== intS (Prophage integrase IntS) in Escherichia coli ==

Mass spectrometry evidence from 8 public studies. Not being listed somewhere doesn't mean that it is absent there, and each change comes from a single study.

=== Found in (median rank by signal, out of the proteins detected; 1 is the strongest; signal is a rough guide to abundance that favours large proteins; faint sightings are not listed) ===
- cultured cells (Escherichia coli with Escherichia virus T7) [rank 1200 of 2700 (1 study)]
- cultured cells [rank 1300 of 2100 (6 studies, 880 to 1500)]

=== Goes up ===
- uropathogenic Escherichia coli CFT073 cells grown in MOPS glucose minimal medium | aerobic vs anaerobic growth, wild type | 5.4× (n=3)

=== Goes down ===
- OOPS interphase (protein-RNA adducts) from UV-cross-linked Escherichia coli K-12 DH5α cells grown in M9LB medium | early stationary phase vs exponential phase | 1.4× (n=3)
- Escherichia coli K-12 MG1655 cultures | 5x rnpA49 amplification vs rnpA49 parent, both at 40 C | 1.4× (n=2)